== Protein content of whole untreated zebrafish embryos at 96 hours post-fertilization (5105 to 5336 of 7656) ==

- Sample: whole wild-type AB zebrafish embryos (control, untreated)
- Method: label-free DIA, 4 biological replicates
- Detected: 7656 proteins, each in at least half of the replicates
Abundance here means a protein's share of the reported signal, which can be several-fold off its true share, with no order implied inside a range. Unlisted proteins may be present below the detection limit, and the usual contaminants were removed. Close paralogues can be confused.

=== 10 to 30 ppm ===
Long-chain-fatty-acid--CoA ligase ACSBG2 (acsbg2) [A0A8M1NJ75]; Acsl4a protein (acsl4) [Q6PFP1]; AE binding protein 1 (aebp1) [E7F829]; Succinate-semialdehyde dehydrogenase (aldh5a1) [A0A0R4IIB7]; Atrial myosin heavy chain (amhc) [Q6YJK1]; Apolipoprotein A-IV-like isoform X1 (apoa4b.2) [A0A8M9NZC6]; ADP-ribosylation factor GTPase-activating protein 3 (ARFGAP3) [Q6TNW0]; Arginine and glutamate-rich protein 1-A (arglu1a) [Q6P5L7]; WD repeat domain 46 (bing4) [Q6PGU5]; Caspase recruitment domain-containing protein 19 isoform X1 (card19) [A0A8M3AXW6]; Peripheral plasma membrane protein CASK (caskb) [B6EUL7]; Claudin (cldn19) [Q90XQ8]; Conserved oligomeric Golgi complex subunit 3 (cog3) [A0A8M1NPJ9]; Coatomer subunit zeta (copz2) [Q6DKF5]; histone acetyltransferase (crebbpb) [A0A8M3B0Q0]; Cold shock domain containing C2, RNA binding (csdc2) [Q6DGA4]; Cytochrome P450 2B1 (cyp2aa11) [A0A8M6Z3U8]; Cytochrome P450, family 46, subfamily A, polypeptide 1, tandem duplicate 3 (cyp46a1.3) [Q1JPS3]; Disabled homolog 2-interacting protein isoform X1 (dab2ipa) [A0A8M6YZX5]; Protein diaphanous homolog 2 isoform X1 (diaph2) [A0A8M9PZW8]; Disks large-associated protein 4 (dlgap4a) [A0A8M9PLE1]; Disks large-associated protein 4 isoform X1 (dlgap4b) [A0A8N7TFM8]; Dual serine/threonine and tyrosine protein kinase (dstyk) [Q4VSN1]; Polycomb protein eed (eed) [Q566T0].
Ephrin B3 (efnb3) [Q90Z31]; Histone-lysine N-methyltransferase EHMT1 isoform X1 (ehmt1b) [A0A8M9P384]; Elongator complex protein 3 (elp3) [Q5RIC0]; EMI domain-containing protein 1 isoform X1 (emid1) [A0A8M2BCG7]; Epsin 1 (epn1) [A0A0R4IUB6]; Exocyst complex component 1 isoform X1 (exoc1) [A0A8M9P2G2]; Sarcolemma-associated protein a (fa03e05) [A0A2R8QQ99]; Ribosomal RNA-processing protein 4 (fa97b01) [F8W3K6]; Protein FAM91A1 (fam91a1) [Q6TEP1]; ESF1 homolog (fe06g12) [B8JKQ1]; Acidic fibroblast growth factor intracellular-binding protein (fibp) [Q7T2B7]; Myeloid leukemia factor 2 (fj39f09) [Q4V8X5]; Rho GTPase-activating protein 10 (fj86f05) [Q1JPR9]; Focadhesin (focad) [E7FGT5]; GCS light chain (gclm) [A0A8M3AUZ9]; Mannose-1-phosphate guanylyltransferase regulatory subunit alpha-B (gmppab) [Q7SXP8]; Guanine nucleotide-binding protein subunit beta-4 (gnb4a) [A0A8M9NZA4]; Glypican-1 (gpc1) [F1QCC6]; Protein wntless homolog (gpr117) [F2Z4U3]; G protein-coupled receptor kinase (grk5l) [A0A8M2BEP6]; HEAT repeat-containing 5B (heatr5b) [A0A0R4ISV1]; Homer protein homolog 1 isoform 1 (homer1) [B8JIC5]; L-fuconate dehydratase (im:6897724) [F1Q510]; Uncharacterized protein LOC550588 (im:7138190) [Q567Z4].
IQ motif and SEC7 domain-containing protein 1-like (iqsec1a) [E7EZE5]; [histone H3]-trimethyl-L-lysine(4) demethylase (kdm5a) [A0A8M6Z4S0]; La-related protein 7 (larp7) [Q7ZWE3]; Lamin L3 (LIIIa) [Q6P0Z0]; LIX1-like protein isoform X1 (lix1l) [A0A8M2B6G9]; Uncharacterized protein isoform X2 (LOC100004582) [A0A8M1PZQ6]; Utrophin-like (LOC103909931) [A0A8M3B7G6]; RING-type E3 ubiquitin transferase (LOC402879) [A0A8M2BIE5]; 5'-(N(7)-methylguanosine 5'-triphospho)-[mRNA] hydrolase (LOC568176) [A3KNZ0]; Ig-like domain-containing protein (LOC795531) [A0A8M1PUG0]; Low-density lipoprotein receptor-related protein 1 isoform X1 (lrp1aa) [A0A8M9PTJ2]; LYR motif containing protein 1 (lyrm1) [Q6DGP7]; Microtubule-associated protein 1B (map1b) [B2ZZ14]; non-specific serine/threonine protein kinase (mark2a) [A0A8M3B4V1]; Mediator of RNA polymerase II transcription subunit 27 (med27) [Q6PFL0]; Adenylyltransferase and sulfurtransferase MOCS3 (mocs3) [Q8AWD2]; Acyltransferase (mogat3a) [A0A8M9P5P1]; Multivesicular body subunit 12B isoform X1 (mvb12ba) [A0A8M6Z6D7]; Myomesin-3 (myom3) [A0A8M9P8M3]; N-acetyltransferase 16 (nat16) [E7FET0]; Neurexin-1a (nrxn1a) [A1XQX0]; Nuclear transport factor 2 (nutf2) [Q6DC81]; Phosphatidylinositol binding clathrin assembly protein b isoform X1 (picalma) [A0A8M6Z9M1]; Phosphatidylinositol 3-kinase catalytic subunit type 3 (pik3c3) [A0A8M9QGZ6].
DNA-directed RNA polymerase subunit (polr1a) [A0A0R4I9V4]; Zona pellucida sperm-binding protein 3 (pou3) [Q5TYP5]; Protein phosphatase 1K, mitochondrial (ppm1k) [A0A8M1P874]; Serine/threonine-protein phosphatase 4 regulatory subunit 1-like isoform X2 (ppp4r1l) [A0A8M9PYU3]; Pre-mRNA-splicing factor 18 (prpf18) [Q6GMH0]; Hypoxanthine phosphoribosyltransferase (prtfdc1) [Q6IQG6]; protein-tyrosine-phosphatase (ptprsb) [A0A8M9PH90]; protein-tyrosine-phosphatase (ptprz1b) [A0A8M3B8R4]; small monomeric GTPase (rab27b) [A0A8N7TAL1]; Rab-like protein 6 isoform X1 (rabl6a) [A0A8M2BIZ7]; RNA-binding protein 25 isoform X1 (rbm25a) [A0A8M2B3B1]; MHC class II regulatory factor RFX1 isoform X1 (rfx1a) [A0A8M9P3K7]; Regulator of G protein-signaling 9a (rgs9) [A0A2R8QUQ1]; Receptor-interacting protein 1 (rip1) [Q0MSH9]; RING-type E3 ubiquitin transferase (rnf5) [A0A8M1RFK9]; Roundabout homolog 3 isoform X1 (robo2) [A0A8M2BJU1]; Protein Smaug homolog 1 isoform X1 (samd4a) [X1WG96]; Neuropilin (sb:cb513) [Q6T867]; Splicing factor, arginine/serine-rich 19 isoform X1 (scaf1) [A0A8M2BBI6]; Selenocysteine lyase (scly) [A8WFT4]; Zcchc8 protein (si:ch211-110p13.1) [A4IFX9]; Si:ch211-113d11.5 (si:ch211-113d11.5) [A0A140LH96]; E3 ubiquitin-protein ligase ZFP91 isoform X1 (si:ch211-113e8.10) [F6NIE2]; Calponin homology domain-containing protein DDB_G0272472-like isoform X1 (si:ch211-161h7.4) [E7FAC3].
Tensin-3 (si:ch211-191a24.3) [A0A8M9PT37]; Si:ch211-266o15.1 (si:ch211-266o15.1) [E7FA89]; Host cell factor 2 (si:ch73-376i21.2) [X1WCP5]; 4F2 cell-surface antigen heavy chain-like (si:dkey-202g17.3) [X1WDW3]; Trafficking protein particle complex subunit 9 isoform X1 (si:dkey-218f9.10) [A0A8M6YU25]; Thiosulfate sulfurtransferase/rhodanese-like domain-containing protein 1 isoform X2 (si:dkey-34l15.1) [A0A8M9Q576]; Ornithine aminotransferase (si:dkey-68e16.4) [F8W5L3]; Probable methyltransferase TARBP1 isoform X1 (si:dkey-85a20.4) [A0A8M1QV42]; Paired amphipathic helix protein Sin3a (sin3aa) [A5D6S0]; Homeobox protein six1b (six1b) [Q6NZ04]; Solute carrier family 12 member 7 isoform X1 (slc12a7b) [A0A8M2BA14]; Monocarboxylate transporter 10 (slc16a10) [A1L1W9]; Large neutral amino acids transporter small subunit 1 (slc7a5) [A0A0R4IFJ3]; Single-strand selective monofunctional uracil DNA glycosylase (smug1) [A0A0G2KZ26]; SPARC (sparc) [Q6IQH0]; Serine/arginine-rich splicing factor 10-like isoform X1 (srsf10a) [Q7SZS0]; Signal transducer and activator of transcription (stat5.1) [Q68SP3]; STING ER exit protein (steep1) [Q66I61]; Serine/threonine-protein kinase 25 isoform X1 (stk25b) [A0A8M2BII7]; Serine/threonine-protein kinase tousled-like 2 (tlk2/tlk1b) [Q1ECX4]; Transmembrane protein 104 (tmem104) [E7F9F2]; Tetratricopeptide repeat protein 7B isoform X1 (ttc7b) [A0A8M3AJW5]; Ubiquinol-cytochrome-c reductase complex assembly factor 3 (uqcc3) [B3DFP2]; WD repeat-containing protein 81 (wdr81) [E7FEV0].
Motile sperm domain-containing 1 (wu:fc26f10) [Q7ZUX7]; Tetratricopeptide repeat domain 5 (wu:fi33h05) [Q567H0]; RNA uridylyltransferase (zcchc11) [A0A8M1PS24]; Trafficking protein particle complex subunit (zgc:101005) [Q6DC31]; Long-chain fatty acid transport protein 4 (zgc:112138) [Q567D7]; SH3 domain-binding glutamic acid-rich-like protein 3 isoform 1 (zgc:153284) [A0A8M1P0S2]; ATPase phospholipid-transporting 8A1 (zgc:154074) [Q08BV9]; GRIP1-associated protein 1 (zgc:158787) [B0UYE9]; Pregnancy zone protein (zgc:165453) [A0A8M3B0N0]; PAN2-PAN3 deadenylation complex subunit PAN3 (zgc:171628) [E7EXP6]; ABC-type glutathione-S-conjugate transporter (zgc:66072) [F1DB26]; Spermine synthase (zgc:86583) [Q9YGC9]; Alpha-L-fucosidase (zgc:92013) [Q68EI7]; Ras-related protein Rab-3 (zgc:92916) [A8WHV3]; Signal-induced proliferation-associated protein 1 isoform X1 (zmp:0000001168) [A0A8M9Q976]; Si:ch211-266d19.4 (znf271) [A0A2R8QGS5]; E3 ubiquitin-protein ligase ZNF598 (znf598) [Q6PFK1].

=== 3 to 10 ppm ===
Actinin, alpha 2 (actn2) [Q2YDR5]; Arf-GAP domain and FG repeat-containing protein 1 isoform X1 (agfg1a) [A0A8M9QBV1]; ADP-ribosylation factor-like protein 6 (arl6) [Q5M9P8]; Bromodomain-containing protein 8 isoform X1 (brd8) [A0A8M6Z2L2]; D-glutamate cyclase (c17h14orf159) [A0A0R4IQ88]; Protein odr-4 homolog (c1orf27) [A0A8M1PHG1]; Cyclin-K (ccnk) [F1QMB9]; Cyclin-T1 isoform X1 (ccnt1) [A0A8M2B9H0]; Cyclin-dependent kinase inhibitor 1B (cdkn1b) [Q90YX4]; Cilia- and flagella-associated protein 20 (cfap20) [Q6PBJ2]; CCR4-NOT transcription complex subunit 4 (cnot4a) [A0A286YAE5]; Copine VII (cpne7) [E7F725]; ATP-dependent RNA helicase DHX29 (dhx29) [A0A8N7T8I5]; Activating signal cointegrator 1 (dZ221I3.1) [A0A0R4IR18]; Coagulation factor XIII, A1 polypeptide a, tandem duplicate 1 (f13a1a.1) [F1QC84]; Galactokinase 2 (fb43h07) [E7FDP4]; Zinc finger protein 618 (fb95f12) [A0A8M1P963]; F-box protein 44 (fbxo44) [F1QSL6]; AP-1 complex subunit gamma (fc07e03) [B0R024]; Guanine nucleotide binding protein (G protein), alpha 13b (fj64c01) [A4FVJ5]; Formin-like protein 2 isoform X1 (fmnl2a) [A0A8M6Z0B9].
Guanine nucleotide-binding protein (G protein), alpha 11a (Gq class) (gna11) [A0A0R4IEQ0]; Homogentisate 1,2-dioxygenase (hgo) [Q6P2V4]; Fibronectin type III domain-containing 3Ba (im:7137566) [B0S5P9]; Kelch-like protein 40a (klhl40a) [B3DIV9]; LIM domain-containing protein (lims2) [A0A8M9PS33]; Protein lin-54 homolog (lin54) [Q08CM4]; Lipolysis-stimulated lipoprotein receptor (Lisch7) [A0A0R4IPT5]; Uncharacterized protein isoform X1 (LOC100005990) [A0A8M2BIU9]; Protein FAM83G-like isoform X1 (LOC101882918) [A0A8M2BI56]; Transcription initiation factor TFIID subunit 4-like (LOC101886077) [E7FFQ2]; Protein disulfide-isomerase TMX3-like (LOC110438517) [A0A8M9Q068]; Microfibril-associated glycoprotein 4-like (LOC566119) [A0A2R8RUH9]; MAP kinase-activating death domain protein (madd) [A0A8M9Q2G4]; Myristoylated alanine rich protein kinase C substrate a (Marcksa) [G4XPM4]; Mitochondrial fission factor (mff) [A0A8M2B4R4]; [F-actin]-monooxygenase mical1 (mical1) [E7F9T0]; Nck-associated protein 5-like isoform X1 (nckap5l) [A0A8M2B982]; Protein arginine methyltransferase NDUFAF7, mitochondrial (ndufaf7) [Q08BY0]; NADH dehydrogenase [ubiquinone] iron-sulfur protein 8, mitochondrial (ndufs8) [Q6P0T0]; Probable RNA-binding protein 19 (npo) [F1QF98]; 5'-nucleotidase, cytosolic II, like 1 isoform X1 (nt5c2l1) [A0A8M9QGL3].
Phosphodiesterase (pde4d) [A0A8M3B1W5]; Phosphoinositide phospholipase C (plcl1) [A0A8M1QKN6]; Phosphatidic acid phosphatase type 2D (ppap2b) [A0PJR3]; PR domain zinc finger protein 2 (prdm2b) [F1QGQ8]; Phosphatidylinositol 3,4,5-trisphosphate 3-phosphatase and dual-specificity protein phosphatase PTEN (ptena) [A0A8M1PHN1]; N-acetyltaurine hydrolase (pter) [Q0P3Z2]; Protein tyrosine phosphatase non-receptor type 9b (ptpn9b) [F1QTI4]; Retinol dehydrogenase 14 (rdh14b) [A0A8M1NAK9]; RAB11-binding protein RELCH homolog (relch) [Q6P6Y1]; Lysosomal-associated membrane protein 2 (sb:cb587) [A0A2R8Q0I4]; Secernin-2 (scrn2) [Q5TYS5]; Selenoprotein H (selenoh) [A0A8M1PAE4]; Leucine-rich repeat protein SHOC-2 (shoc2) [Q1L8Y7]; DEAD (Asp-Glu-Ala-Asp) box polypeptide 41 (si:ch1073-75o15.3) [E9QFV1]; Phosphatidylinositol-binding clathrin assembly protein isoform X1 (si:ch211-200p22.4) [A0A8M3AU42]; Autophagy-related protein 2 homolog A isoform X1 (si:ch73-45o6.2) [A0A8M3AZN3]; Arf-GAP with coiled-coil, ANK repeat and PH domain-containing protein (si:dkey-254a11.3) [A7E2I2]; Supervillin isoform X1 (si:dkeyp-57f11.2) [A0A8M9Q5I0]; Si:dkeyp-89c11.2 (si:dkeyp-89c11.2) [Q1ED28]; Nonsense-mediated mRNA decay factor SMG9 (smg9) [E7F7F6]; Survival motor neuron protein 1 (smn1) [Q9W6S8].
Protein-lysine N-trimethyltransferase SMYD5 (smyd5) [F1RET2]; Transcription factor Sp3 isoform X1 (sp3b) [A0A8M2BD33]; Stromal interaction molecule 1 isoform X1 (stim1a) [A0A8M2BKP3]; Tensin-1 isoform X1 (tns1b) [A0A8M9PT37]; Translocating chain-associated membrane protein (tram) [Q6P4U7]; Si:ch73-376l24.3 (ttf1.4) [A0A0R4II19]; Small subunit processome component 20 homolog (utp20) [A0A0R4IQW7]; Vam6/Vps39-like protein (vps39) [A0A8N1YZ39]; Vacuolar protein sorting-associated protein 52 homolog (vps52) [A0A0R4IY52]; WD repeat domain 47a (wdr47a) [A0A8M1QV96]; Glrx protein (wu:fc38f02) [Q5XJ42]; Transcription initiation factor IIB (wu:fc44c11) [Q7SX98]; Delta-sarcoglycan (wu:fc49e11) [A0A0R4IBS6]; Microspherule protein 1 (wu:fj97a11) [Q6P0E3]; Collagen triple helix repeat containing 1a (zgc:101075) [Q6AXL0]; CDKN2A-interacting protein N-terminal-like (zgc:101768) [Q5XJM4]; diphthine methyl ester synthase (zgc:101823) [A0A0R4IU56]; Latexin precursor (zgc:103612) [Q5PR40]; Rab-3A-interacting protein (zgc:110270) [Q503R3]; Methylmalonyl CoA epimerase (zgc:112343) [Q502B7]; IKBKB-interacting protein (zgc:113921) [A0A8M6YZK7].
F-box and leucine-rich repeat protein 18 (zgc:114102) [Q4V8X1]; small monomeric GTPase (zgc:114135) [Q4V8U8]; MICOS complex subunit MIC10 (zgc:153623) [Q0P405]; vesicle-fusing ATPase (zgc:153907) [Q08BZ6]; Ribonuclease 3 (zgc:158612) [A2RV16]; Dachshund homolog 1 (zgc:158869) [A1L2G2]; Bromodomain and PHD finger containing, 1 (zgc:55530) [Q803M2]; IMP U3 small nucleolar ribonucleoprotein 3 (zgc:56526) [A0A2R8QAU3]; Transmembrane emp24 domain-containing protein 4 precursor (zgc:86755) [Q6IQH9]; Carnitine O-acetyltransferase (zgc:92317) [Q642H6]; maleylacetoacetate isomerase (zgc:92869) [Q6DGL3].